## Proximity labelling around POLE4-TurboID in S-phase mouse NIH3T3 fibroblasts versus cells without a bait

POLE4 is a histone-fold accessory subunit of DNA polymerase epsilon. It partners with POLE3 to bind histone H3-H4 and to support the transfer of parental histones onto the leading strand during replication. Mouse NIH3T3 fibroblasts overexpressing POLE4 fused to the biotin ligase TurboID were arrested by double thymidine block and released into S phase for a one-hour biotin pulse. Biotinylated proteins were then pulled down with streptavidin and compared with pull-downs from parental cells lacking a bait.

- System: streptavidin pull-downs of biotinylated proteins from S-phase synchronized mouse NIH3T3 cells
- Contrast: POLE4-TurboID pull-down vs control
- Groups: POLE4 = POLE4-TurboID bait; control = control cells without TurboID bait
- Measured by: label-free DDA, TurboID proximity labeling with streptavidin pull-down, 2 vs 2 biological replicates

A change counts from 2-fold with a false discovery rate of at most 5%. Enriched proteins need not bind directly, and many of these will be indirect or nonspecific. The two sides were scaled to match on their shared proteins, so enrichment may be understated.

Of 832 proteins compared, 180 were enriched.

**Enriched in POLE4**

| Symbol | Fold |
| --- | --- |
| Pole | 3700× |
| Tpx2 | 890× |
| Hells | 870× |
| Mki67 | 870× |
| Cdca2 | 720× |
| Xab2 | 320× |
| Nop2 | 180× |
| Ilf3 | 170× |
| Sf3b1 | 140× |
| Ipo7 | 110× |
| Hp1bp3 | 100× |
| Chd1 | 92× |
| Srfbp1 | 80× |
| Cebpz | 65× |
| Numa1 | 65× |
| Anln | 60× |
| Thrap3 | 59× |
| Smarca5 | 48× |
| Cmtr1 | 48× |
| Cfdp1 | 36× |
| Sf3b3 | 34× |
| Set | 34× |
| Sart1 | 33× |
| Wdhd1 | 29× |
| Baz1b | 29× |
| Dnttip2 | 27× |
| Chd4 | 23× |
| Dkc1 | 23× |
| Acin1 | 21× |
| Ddx46 | 21× |
| Tmpo | 21× |
| Rrp1b | 19× |
| Snrpd2 | 18× |
| Brd4 | 17× |
| Zc3h18 | 17× |
| Zc3h11a | 15× |
| Phip | 15× |
| Rsl1d1 | 15× |
| Eif4g1 | 14× |
| Msh6 | 14× |
| Pcnp | 14× |
| Snrnp200 | 13× |
| Bud13 | 13× |
| Tcof1 | 10× |
| Ncl | 10× |
| Atrx | 9.9× |
| Dhx15 | 9.8× |
| Nsrp1 | 9.6× |
| Rrs1 | 9.5× |
| Psip1 | 9.1× |
| Rfc1 | 9× |
| Nop56 | 8.9× |
| Parp1 | 8.8× |
| Safb2 | 8.4× |
| Rbm25 | 8× |
| Dnmt1 | 7.7× |
| Jpt2 | 7.3× |
| Top2b | 6.9× |
| Agfg1 | 6.8× |
| Prc1 | 6.6× |
| Mybbp1a | 5.7× |
| Ppp1r2 | 5.7× |
| Zc3h14 | 5.3× |
| Larp7 | 5.1× |
| Tagln | 5.1× |
| Nap1l4 | 5× |
| Npm1 | 5× |
| Nolc1 | 4.9× |
| Nap1l1 | 4.8× |
| Eif2a | 4.6× |
| Pdap1 | 4.5× |
| Gtpbp4 | 4.5× |
| Psmc5 | 4× |
| Hnrnpa1 | 3.8× |
| Cct8 | 3.8× |
| Hdgfl2 | 3.7× |
| Ssb | 3.6× |
| Nop58 | 3.5× |
| Ddx21 | 3.4× |
| Safb | 3.1× |
| Bclaf1 | 3× |
| Nup50 | 2.9× |
| Nmt1 | 2.8× |
| Smchd1 | 2.8× |
| Ranbp2 | 2.8× |
| Cast | 2.6× |
| Gspt1 | 2.5× |
| Hist1h2bp/H2bc12/H2bc4/… | 2.5× |
| Tagln2 | 2.4× |
| Rpl6 | 2.3× |
| Ccar1 | 2.3× |
| Rps7 | 2.3× |
| Hmgb1 | 2.3× |
| Ybx1 | 2.1× |
| Ddx5 | 2.1× |
| Hnrnpd | 2.1× |
| Cwc22 | 2.1× |

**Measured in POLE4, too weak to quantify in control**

| Gene | Replicates detected |
| --- | --- |
| Zzz3 | 2/2 |
| Kat14 | 2/2 |
| Znf462 | 2/2 |
| Prpf3 | 2/2 |
| Pole4 | 2/2 |
| Gpatch4 | 2/2 |
| Clspn | 2/2 |
| Adnp | 2/2 |
| Snw1 | 2/2 |
| Kif4 | 2/2 |
| Exosc10 | 2/2 |
| Zfp91 | 2/2 |
| Gtf2f2 | 2/2 |
| Nfix | 2/2 |
| Mecom | 2/2 |
| Topbp1 | 2/2 |
| Knop1 | 2/2 |
| Surf6 | 2/2 |
| Sart3 | 2/2 |
| Wiz | 2/2 |
| Mbip | 2/2 |
| Ubtf | 2/2 |
| Orc3 | 2/2 |
| Rnf169 | 2/2 |
| Ccdc102a | 2/2 |
| Fosl2 | 2/2 |
| Pogz | 2/2 |
| Mga | 2/2 |
| Sox9/Sox8 | 2/2 |
| Cdc73 | 2/2 |
| Mphosph10 | 2/2 |
| Ik | 2/2 |
| Sugp2 | 2/2 |
| Paf1 | 2/2 |
| Prrx1 | 2/2 |
| Pinx1 | 2/2 |
| Rbm28 | 2/2 |
| Cdca5 | 2/2 |
| Ranbp3 | 2/2 |
| Nat10 | 2/2 |
| Zgrf1 | 2/2 |
| Ahctf1 | 2/2 |
| Strbp | 2/2 |
| Dr1 | 2/2 |
| Jund | 2/2 |
| Pes1 | 2/2 |
| Smap | 2/2 |
| Znf281 | 2/2 |
| Znf638 | 2/2 |
| Tdp2 | 2/2 |
| Arhgap11a | 2/2 |
| Stambpl1 | 2/2 |
| Cdk11b | 2/2 |
| Pds5b | 2/2 |
| Nup98 | 2/2 |
| Mphosph8 | 2/2 |
| Tirap | 2/2 |
| Ctcf | 2/2 |
| Chtf18 | 2/2 |
| Spag7 | 2/2 |
| Chd8 | 2/2 |
| Map6 | 2/2 |
| Eloa | 2/2 |
| IntS13 | 2/2 |
| Mis18bp1 | 2/2 |
| Pias4 | 2/2 |
| Rtf1 | 2/2 |
| Lypla2 | 2/2 |
| Zmat2 | 2/2 |
| Hjurp | 2/2 |
| Mfap1b/Mfap1a | 2/2 |
| Ccnt1 | 2/2 |
| Jun | 2/2 |
| Gpatch8 | 2/2 |
| Raly | 2/2 |
| Med12 | 2/2 |
| Gatad2a | 2/2 |
| Cpsf6 | 2/2 |
| Taf9/Taf9b | 2/2 |
| Ddx51 | 2/2 |
| Cebpb | 2/2 |
| Phax | 2/2 |
| Zbtb33 | 2/2 |

The polymerase epsilon catalytic subunit (POLE) heads the list, POLE4 itself was detected only with the bait, and fork-associated proteins such as WDHD1 (AND-1), RFC1, MSH6 and claspin are also enriched. Chromatin remodellers SMARCA5, BAZ1B and CHD4 appear as well. Because the control carries no ligase, abundant nuclear and RNA-processing proteins labelled by any nuclear TurboID also score, so these enrichments indicate nuclear proximity rather than direct interaction.